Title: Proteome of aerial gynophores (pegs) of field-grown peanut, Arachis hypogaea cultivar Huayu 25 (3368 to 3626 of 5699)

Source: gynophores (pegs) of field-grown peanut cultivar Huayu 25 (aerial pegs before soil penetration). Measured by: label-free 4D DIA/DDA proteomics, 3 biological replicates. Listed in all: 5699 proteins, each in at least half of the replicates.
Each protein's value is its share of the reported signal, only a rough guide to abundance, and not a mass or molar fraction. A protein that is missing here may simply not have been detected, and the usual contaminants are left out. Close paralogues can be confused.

  Ahy_B03g066319, Phosphoenolpyruvate carboxylase: 14 ppm
  Ahy_B09g099458, HABP4_PAI-RBP1 domain-containing protein: 14 ppm
  Ahy_A09g041655, PAP2_C domain-containing protein: 14 ppm
  Ahy_A07g036898, Renalase isoform A(predicted): 14 ppm
  Ahy_A06g030151, ER oxidoreductin 1a(predicted): 14 ppm
  Ahy_B03g067618, Importin N-terminal domain-containing protein: 14 ppm
  Ahy_A07g033561, Pollen-specific protein C13(predicted): 14 ppm
  Ahy_A09g043453, Uridine/cytidine kinase: 14 ppm
  Ahy_B03g065715, Aldo_ket_red domain-containing protein: 14 ppm
  Ahy_A06g030594, Aldo_ket_red domain-containing protein: 14 ppm
  Ahy_B01g052228, Inosine triphosphate pyrophosphatase: 14 ppm
  Ahy_Scaffold1g107273, Conserved oligomeric Golgi complex subunit 6: 14 ppm
  Ahy_A02g006835, BAHD acyltransferase DCR(predicted): 14 ppm
  Ahy_B02g060813, ATPase_AAA_core domain-containing protein: 14 ppm
  Ahy_A07g034539, cleavage and polyadenylation specificity factor subunit 3-I(predicted): 14 ppm
  Ahy_A05g024929, Oxidored_FMN domain-containing protein: 14 ppm
  Ahy_A06g028201, Replication protein A 14 kDa subunit B-like (Fragment)(predicted): 14 ppm
  Ahy_B04g070186, Bet_v_1 domain-containing protein: 14 ppm
  Ahy_B06g079830, HVA22-like protein: 14 ppm
  Ahy_A10g046806, Armadillo repeat-containing protein 6-like(predicted): 14 ppm
  Ahy_B04g069040, Fes1 domain-containing protein: 14 ppm
  Ahy_B01g052261, GrpE protein homolog: 14 ppm
  Ahy_B06g084861, Glyceraldehyde-3-phosphate dehydrogenase: 14 ppm
  Ahy_B05g078351, DNA-directed RNA polymerase subunit 10-like protein(predicted): 14 ppm
  Ahy_A02g009753, Grave disease carrier protein(predicted): 14 ppm
  Ahy_B05g074743, Malic enzyme: 14 ppm
  Ahy_A06g026877, Cystathionine beta-lyase, chloroplastic (Fragment)(predicted): 14 ppm
  Ahy_A06g026720, Exo-poly-alpha-D-galacturonosidase(predicted): 14 ppm
  Ahy_B06g080090, MFS domain-containing protein: 14 ppm
  Ahy_A01g001060, GTP-binding protein SAR1A(predicted): 14 ppm
  Ahy_B03g061942, 2OG-FeII_Oxy_2 domain-containing protein(predicted): 14 ppm
  Ahy_B09g099268, Transmembrane protein, putative(predicted): 14 ppm
  Ahy_B08g089093, mitochondrial import inner membrane translocase subunit TIM17-2-like(predicted): 14 ppm
  Ahy_A10g048879, PHB domain-containing protein: 14 ppm
  Ahy_B10g101191, NAD(P)H-quinone oxidoreductase chain 4, chloroplastic (Fragment)(predicted): 14 ppm
  Ahy_B01g052068, fasciclin-like arabinogalactan protein 1(predicted): 14 ppm
  Ahy_A06g029791, Protoporphyrinogen oxidase: 14 ppm
  Ahy_A04g019606, Aldo_ket_red domain-containing protein: 14 ppm
  Ahy_A09g042954, RRM domain-containing protein: 14 ppm
  Ahy_A10g047548, Small subunit ribosomal protein S19e(predicted): 14 ppm
  Ahy_A04g017367, Trehalase: 14 ppm
  Ahy_A07g037274, protein DJ-1 homolog B(predicted): 14 ppm
  Ahy_B05g075238, PHM7_cyt domain-containing protein: 14 ppm
  Ahy_A04g018271, Cyclic nucleotide-binding domain-containing protein: 14 ppm
  Ahy_A06g027378, Rapid alkalinization factor(predicted): 14 ppm
  Ahy_B09g098007, Protein SIEVE ELEMENT OCCLUSION B (Fragment)(predicted): 14 ppm
  Ahy_A04g018111, Mitogen-activated protein kinase: 14 ppm
  Ahy_A04g019944, Auxin efflux carrier component: 14 ppm
  Ahy_A03g010128, BRO1 domain-containing protein: 14 ppm
  Ahy_A10g048319, Protein-serine/threonine phosphatase: 14 ppm
  Ahy_A03g011579, Monothiol glutaredoxin-S17(predicted): 14 ppm
  Ahy_B08g091265, AUGMIN subunit 7(predicted): 14 ppm
  Ahy_B10g105006, Beta-adaptin-like protein: 13 ppm
  Ahy_A09g046734, Protein kinase domain-containing protein: 13 ppm
  Ahy_A02g009945, Glutamyl-tRNA synthetase: 13 ppm
  Ahy_A08g039279, Carbamoyl-phosphate synthase (glutamine-hydrolyzing): 13 ppm
  Ahy_B01g054271, Component of oligomeric Golgi complex 2: 13 ppm
  Ahy_A10g051144, DNA repair RAD52-like protein 2, chloroplastic(predicted): 13 ppm
  Ahy_B07g087254, Protein TIC110, chloroplastic isoform A(predicted): 13 ppm
  Ahy_A06g029059, Ribosomal_L7Ae domain-containing protein: 13 ppm
  Ahy_B08g094358, Lipoxygenase: 13 ppm
  Ahy_A02g008876, UPF0664 stress-induced protein C29B12.11c(predicted): 13 ppm
  Ahy_A10g047758, Thaumatin-like protein(predicted): 13 ppm
  Ahy_A01g002740, TPR_REGION domain-containing protein: 13 ppm
  Ahy_B10g105031, BURP domain-containing protein: 13 ppm
  Ahy_B08g089044, Signal recognition particle subunit SRP68: 13 ppm
  Ahy_A08g040565, PPIase cyclophilin-type domain-containing protein(predicted): 13 ppm
  Ahy_B03g061880, Ornithine aminotransferase: 13 ppm
  Ahy_B05g073776, IPPc domain-containing protein: 13 ppm
  Ahy_A04g021435, 37S ribosomal protein rsm18, mitochondrial(predicted): 13 ppm
  Ahy_B06g085374, L-gulonolactone oxidase: 13 ppm
  Ahy_A08g038702, Protein phosphatase 3(predicted): 13 ppm
  Ahy_B03g068661, protein transport protein Sec24-like At3g07100(predicted): 13 ppm
  Ahy_A03g015517, GlcNAc-1-P transferase: 13 ppm
  Ahy_B06g083832, Protein DETOXIFICATION(predicted): 13 ppm
  Ahy_B09g099418, CBM20 domain-containing protein: 13 ppm
  Ahy_A07g036456, Phage capsid scaffolding protein (GPO) serine peptidase(predicted): 13 ppm
  Ahy_B07g087858, Laccase: 13 ppm
  Ahy_B08g093321, HTH cro/C1-type domain-containing protein: 13 ppm
  Ahy_B10g101228, Divalent anion:Na+ symporter(predicted): 13 ppm
  Ahy_A08g037925, Shikimate O-hydroxycinnamoyltransferase(predicted): 13 ppm
  Ahy_B05g079468, V-type proton ATPase subunit H: 13 ppm
  Ahy_A05g025567, Phospholipid-transporting ATPase: 13 ppm
  Ahy_A05g025550, Serine/threonine-protein phosphatase: 13 ppm
  Ahy_A06g030918, Aminotran_1_2 domain-containing protein: 13 ppm
  Ahy_A07g031526, CIA30 domain-containing protein: 13 ppm
  Ahy_A10g047704, Aldose 1-epimerase: 13 ppm
  Ahy_A03g011065, PABS domain-containing protein: 13 ppm
  Ahy_Scaffold1g107119, Senescence domain-containing protein: 13 ppm
  Ahy_A04g017640, Glycosyltransferase: 13 ppm
  Ahy_A04g021241, Nucleobase:cation symporter-1(predicted): 13 ppm
  Ahy_A06g030282, L-arabinokinase-like(predicted): 13 ppm
  Ahy_B10g106301, Ribosomal_L18e/L15P domain-containing protein: 13 ppm
  Ahy_A02g007436, Glyco_transf_28 domain-containing protein: 13 ppm
  Ahy_B03g064616, TPR_REGION domain-containing protein: 13 ppm
  Ahy_B04g069647, Hexosyltransferase: 13 ppm
  Ahy_B02g060847, Aldehyde oxidase GLOX(predicted): 13 ppm
  Ahy_A01g003472, Fe2OG dioxygenase domain-containing protein: 13 ppm
  Ahy_A09g046709, 3-oxoacyl-[acyl-carrier-protein] synthase 3 B, chloroplastic(predicted): 13 ppm
  Ahy_A08g039323, Serine/threonine-protein phosphatase 6 regulatory subunit 3(predicted): 13 ppm
  Ahy_B10g105928, protein YIF1B-like(predicted): 13 ppm
  Ahy_A06g026361, t-SNARE coiled-coil homology domain-containing protein: 13 ppm
  Ahy_A06g030553, Aspartate--tRNA ligase: 13 ppm
  Ahy_A05g022516, Aldedh domain-containing protein: 13 ppm
  Ahy_B03g063080, Folylpolyglutamate synthase: 13 ppm
  Ahy_A07g034113, Starch synthase, chloroplastic/amyloplastic: 13 ppm
  Ahy_A09g041835, Ras-related protein RABE1c(predicted): 13 ppm
  Ahy_B10g105949, transmembrane protein 33 homolog(predicted): 13 ppm
  Ahy_B09g095193, Beta-galactosidase: 13 ppm
  Ahy_B01g055062, Plasma membrane ATPase: 13 ppm
  Ahy_B07g088717, GrpE protein homolog: 13 ppm
  Ahy_A05g025310, PABS domain-containing protein: 13 ppm
  Ahy_A02g005472, CCR4-NOT transcription complex subunit 11: 13 ppm
  Ahy_A10g051034, PKS_ER domain-containing protein: 13 ppm
  Ahy_B01g052006, Uridine kinase: 13 ppm
  Ahy_B03g065636, DUF3119 family protein(predicted): 13 ppm
  Ahy_B03g061731, Serine/threonine-protein phosphatase: 13 ppm
  Ahy_A05g023325, Gamma-glutamyltranspeptidase 1(predicted): 13 ppm
  Ahy_B01g055858, UPF0613 protein PB24D3.06c isoform X1(predicted): 13 ppm
  Ahy_A06g030868, Mitochondrial outer membrane protein porin 2 isoform A(predicted): 13 ppm
  Ahy_B09g100015, Fn3_like domain-containing protein: 13 ppm
  Ahy_A09g043159, HR-like lesion-inducing protein(predicted): 13 ppm
  Ahy_A10g048678, OBG-type G domain-containing protein(predicted): 13 ppm
  Ahy_A03g011577, Vesicle-fusing ATPase: 13 ppm
  Ahy_B06g080361, Putative XAP5 protein(predicted): 13 ppm
  Ahy_B08g090677, Cytochrome P450 monooxygenase(predicted): 13 ppm
  Ahy_A10g050352, Agmatine deiminase isoform A(predicted): 13 ppm
  Ahy_B01g055029, RNA-binding KH domain-containing protein PEPPER isoform A(predicted): 13 ppm
  Ahy_A02g007507, vesicle-associated membrane protein 722-like(predicted): 13 ppm
  Ahy_A08g039721, Protein THYLAKOID FORMATION1, chloroplastic(predicted): 13 ppm
  Ahy_A07g032966, 4HBT domain-containing protein: 13 ppm
  Ahy_A05g021898, SPX domain-containing protein: 13 ppm
  Ahy_A01g000554, Cytosolic purine 5'-nucleotidase isoform A(predicted): 13 ppm
  Ahy_B06g085476, Core-2/I-branching enzyme(predicted): 12 ppm
  Ahy_B07g088745, mitochondrial import inner membrane translocase subunit TIM22-2(predicted): 12 ppm
  Ahy_B08g094235, zf-Tim10_DDP domain-containing protein: 12 ppm
  Ahy_B10g100800, PB1 domain-containing protein: 12 ppm
  Ahy_A08g037886, Abhydrolase_3 domain-containing protein: 12 ppm
  Ahy_B08g092718, DUF3700 domain-containing protein: 12 ppm
  Ahy_A01g001989, Inositol-tetrakisphosphate 1-kinase: 12 ppm
  Ahy_A02g005785, Aldo_ket_red domain-containing protein: 12 ppm
  Ahy_A10g048910, Caffeic acid O-methyltransferase(predicted): 12 ppm
  Ahy_A05g025397, Eukaryotic translation initiation factor 3 subunit G: 12 ppm
  Ahy_A04g017387, PMR5N domain-containing protein: 12 ppm
  Ahy_A03g017037, Copper ion-binding protein(predicted): 12 ppm
  Ahy_B02g058044, 4HBT domain-containing protein: 12 ppm
  Ahy_A10g046962, Bet_v_1 domain-containing protein: 12 ppm
  Ahy_B03g062656, DUF569 domain-containing protein: 12 ppm
  Ahy_A05g024661, SGT1B-5 (Fragment)(predicted): 12 ppm
  Ahy_A09g045735, Putative G3BP-like protein(predicted): 12 ppm
  Ahy_B09g096211, Putative root-knot resistance protein(predicted): 12 ppm
  Ahy_B09g094608, IST1-like protein: 12 ppm
  Ahy_Scaffold1g106852, SCP domain-containing protein: 12 ppm
  Ahy_A01g003127, Tobamovirus multiplication protein 2A isoform A(predicted): 12 ppm
  Ahy_A06g026511, Mitochondrial Rho GTPase: 12 ppm
  Ahy_A06g029304, Apyrase 2-like(predicted): 12 ppm
  Ahy_A08g040696, unnamed product(predicted): 12 ppm
  Ahy_A04g020862, Hexosyltransferase: 12 ppm
  PDH, Prephenate dehydrogenase: 12 ppm
  Ahy_A01g004134, 50S ribosomal protein HLP, mitochondrial-like(predicted): 12 ppm
  Ahy_B02g057704, Pyruvate dehydrogenase E1 component subunit alpha: 12 ppm
  Ahy_A03g012801, NAB domain-containing protein: 12 ppm
  Ahy_B03g062140, LRRNT_2 domain-containing protein: 12 ppm
  Ahy_A05g022061, Post-GPI attachment to proteins factor 3: 12 ppm
  Ahy_B06g084339, Nucleoside-triphosphatase(predicted): 12 ppm
  Ahy_A06g026494, Chalcone isomerase: 12 ppm
  Ahy_B10g106473, Cytochrome P450 76C4(predicted): 12 ppm
  Ahy_B05g078855, NAD(P)-bd_dom domain-containing protein: 12 ppm
  Ahy_B08g089654, Superoxide dismutase: 12 ppm
  Ahy_A10g051288, PITH domain-containing protein: 12 ppm
  Ahy_A07g037063, Fe2OG dioxygenase domain-containing protein: 12 ppm
  Ahy_A04g017560, LYR motif-containing protein 4(predicted): 12 ppm
  Ahy_B06g079789, Glutathione transferase: 12 ppm
  Ahy_A09g042960, HAD hydrolase, subfamily IA(predicted): 12 ppm
  Ahy_B01g051416, Protein kinase domain-containing protein: 12 ppm
  Ahy_A10g047481, EXPERA domain-containing protein: 12 ppm
  Ahy_B09g099499, Protein TONNEAU 1b: 12 ppm
  Ahy_A09g045031, Splicing factor 3B subunit 4 (Fragment)(predicted): 12 ppm
  Ahy_B07g087800, RNA_pol_L_2 domain-containing protein: 12 ppm
  Ahy_A01g004666, Pectate lyase: 12 ppm
  Ahy_A01g004069, D-aminoacyl-tRNA deacylase (Fragment)(predicted): 12 ppm
  Ahy_A06g028956, Presenilin: 12 ppm
  Ahy_B08g092678, Sodium/calcium exchanger NCL(predicted): 12 ppm
  Ahy_A06g029261, H/ACA ribonucleoprotein complex subunit: 12 ppm
  Ahy_A06g026907, Beta-amyrin 11-oxidase(predicted): 12 ppm
  Ahy_B09g095966, Protein TRIGALACTOSYLDIACYLGLYCEROL 4: 12 ppm
  Ahy_Scaffold7g108309, Aminotran_1_2 domain-containing protein: 12 ppm
  Ahy_A03g010740, Calcium-binding allergen Ole e 8(predicted): 12 ppm
  Ahy_B08g094066, TPT domain-containing protein: 12 ppm
  Ahy_B03g067486, RanBD1 domain-containing protein: 12 ppm
  Ahy_B03g068746, protein TIC 22-like, chloroplastic isoform X2(predicted): 12 ppm
  Ahy_A06g029291, Ricin B-type lectin domain-containing protein(predicted): 12 ppm
  Ahy_B10g102512, 50S ribosomal protein L31: 12 ppm
  Ahy_B01g054893, Protein kinase domain-containing protein: 12 ppm
  Ahy_A04g017612, Cystathionine gamma-synthase(predicted): 12 ppm
  Ahy_A09g041733, Protein kinase domain-containing protein: 12 ppm
  Ahy_B03g061750, Geranylgeranyl transferase type-2 subunit beta: 12 ppm
  Ahy_B08g092741, Fiber protein Fb34(predicted): 12 ppm
  Ahy_A03g010635, Eukaryotic translation initiation factor 4B1 isoform A(predicted): 12 ppm
  Ahy_A04g018992, Macrophage migration inhibitory factor isogeny(predicted): 12 ppm
  Ahy_A06g029799, PCI domain-containing protein: 12 ppm
  Ahy_A08g037629, S-adenosyl-L-methionine-dependent methyltransferase(predicted): 12 ppm
  Ahy_B06g080925, Importin subunit alpha: 12 ppm
  Ahy_A10g047228, 4a-hydroxytetrahydrobiopterin dehydratase: 12 ppm
  Ahy_B05g079065, GLYMA_05G077300(predicted): 12 ppm
  Ahy_A04g018353, RCK N-terminal domain-containing protein: 12 ppm
  Ahy_A02g009470, Transmembrane protein 87B isoform A(predicted): 12 ppm
  Ahy_B03g068167, AMP-binding domain-containing protein: 12 ppm
  Ahy_A01g002238, 30S ribosomal protein S3, chloroplastic: 12 ppm
  Ahy_A05g022651, Glutamate decarboxylase: 12 ppm
  Ahy_A01g001544, Glucose-6-phosphate 1-epimerase: 12 ppm
  Ahy_A04g017648, CARD domain-containing protein: 12 ppm
  Ahy_A09g041403, Carboxypeptidase: 12 ppm
  Ahy_B03g063449, Putative mitochondrial inner membrane protein Mitofilin(predicted): 12 ppm
  Ahy_B03g068578, Xyloglucan endotransglucosylase/hydrolase: 12 ppm
  Ahy_A03g016455, Protein kinase domain-containing protein: 12 ppm
  Ahy_B03g064634, 30S ribosomal protein S6 alpha, chloroplastic(predicted): 12 ppm
  Ahy_A03g014009, 1,3-beta-glucan synthase: 12 ppm
  Ahy_A07g033127, Calcium-transporting ATPase: 11 ppm
  Ahy_A05g025123, SWIB domain-containing protein: 11 ppm
  Ahy_A06g030738, UBA domain-containing protein: 11 ppm
  Ahy_A03g010195, Signal recognition particle subunit SRP72: 11 ppm
  Ahy_A04g017529, Endo-1,3(4)-beta-glucanase: 11 ppm
  Ahy_A04g018112, Pectate_lyase_3 domain-containing protein(predicted): 11 ppm
  Ahy_B05g074807, MFS domain-containing protein: 11 ppm
  Ahy_A02g009977, PKS_ER domain-containing protein: 11 ppm
  Ahy_A09g041804, CobW C-terminal domain-containing protein: 11 ppm
  Ahy_A02g005846, Protein-lysine N-methyltransferase Ahy_A02g005846: 11 ppm
  Ahy_B09g100103, Long chain acyl-CoA synthetase 6, peroxisomal: 11 ppm
  Ahy_B10g106174, DNA topoisomerase (ATP-hydrolyzing): 11 ppm
  Ahy_A06g030591, Glutathione peroxidase: 11 ppm
  Ahy_A03g011741, Epimerase domain-containing protein: 11 ppm
  Ahy_A03g017035, Serine/threonine-protein phosphatase 2A activator: 11 ppm
  Ahy_A09g044806, t-SNARE coiled-coil homology domain-containing protein: 11 ppm
  Ahy_A09g042036, Ribosomal_L18e/L15P domain-containing protein: 11 ppm
  Ahy_A10g047692, BHLH domain-containing protein: 11 ppm
  Ahy_B10g100417, Glutaredoxin domain-containing protein: 11 ppm
  Ahy_A06g027706, Arginine/serine-rich-splicing factor RSP31(predicted): 11 ppm
  Ahy_A09g042421, Alpha-L-fucosidase: 11 ppm
  Ahy_A02g009787, Copper ion-binding protein(predicted): 11 ppm
  Ahy_A03g014004, Putative Ufm1-specific protease(predicted): 11 ppm
  Ahy_A08g037764, coiled-coil domain-containing protein 115-like isoform X1(predicted): 11 ppm
  Ahy_B03g068152, NAD(P)-bd_dom domain-containing protein: 11 ppm
  Ahy_Scaffold1g107066, Putative Lil3 protein (Fragment)(predicted): 11 ppm
  Ahy_B05g074047, Fe2OG dioxygenase domain-containing protein: 11 ppm
  Ahy_A02g006882, Protein DEFECTIVE IN EXINE FORMATION 1 isoform A(predicted): 11 ppm
  Ahy_B01g052770, Caffeoyl-CoA O-methyltransferase (Fragment)(predicted): 11 ppm
  Ahy_A01g004071, Putative Translin family(predicted): 11 ppm
  Ahy_A03g012922, Adenyl cyclase(predicted): 11 ppm
  Ahy_A09g045933, Alcohol dehydrogenase-like 7(predicted): 11 ppm
  Ahy_B07g088948, Protein DETOXIFICATION (Fragment)(predicted): 11 ppm
  Ahy_A09g044863, Nicotianamine synthase6(predicted): 11 ppm
  Ahy_B07g088963, Protein kinase domain-containing protein: 11 ppm
  Ahy_B03g062756, BURP domain-containing protein: 11 ppm
  Ahy_A08g041212, Non-specific phospholipase C6 isoform A(predicted): 11 ppm
  Ahy_B08g089198, Beta-galactosidase: 11 ppm
  Ahy_A02g009930, LRRNT_2 domain-containing protein: 11 ppm
  Ahy_B10g100472, (S)-2-hydroxy-acid oxidase: 11 ppm
  Ahy_A10g049680, DYW_deaminase domain-containing protein(predicted): 11 ppm